== PF3D7_0504600 (2-oxoisovalerate dehydrogenase subunit beta, mitochondrial, putative), Plasmodium falciparum ==

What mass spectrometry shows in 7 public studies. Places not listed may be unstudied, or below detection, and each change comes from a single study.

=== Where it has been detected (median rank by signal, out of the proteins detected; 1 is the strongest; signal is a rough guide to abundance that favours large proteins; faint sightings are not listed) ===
  stage V gametocytes: #82 of 2300 (1 study)
  gametocytes: #360 of 4300 (1 study)
  cultured cells: #530 of 3800 (2 studies, 210 to 850)
  asexual blood stage (Plasmodium falciparum with Homo sapiens): #910 of 5900 (1 study)
  cultured cells (Plasmodium falciparum with Homo sapiens): #680 of 2500 (1 study)

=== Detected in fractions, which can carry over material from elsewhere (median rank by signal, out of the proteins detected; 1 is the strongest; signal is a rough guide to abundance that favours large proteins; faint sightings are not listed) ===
  gametocytes, 35-45% sucrose fraction: #95 of 1700 (1 study)
  gametocytes, 45-60% sucrose fraction: #120 of 1700 (1 study)
  gametocytes, 25-35% sucrose fraction: #210 of 1600 (1 study)

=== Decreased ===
  GID2 knockout vs wild type [Plasmodium falciparum parasites in cultured human red blood cells, whole cell lysate]: 1.8× (n=5)

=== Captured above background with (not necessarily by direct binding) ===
  Pfs230-FLAG pull-down vs wild-type (untagged) pull-down [anti-FLAG pull-downs from stage V gametocytes of Plasmodium falciparum NF54/iGP2]: 2.2× (n=3)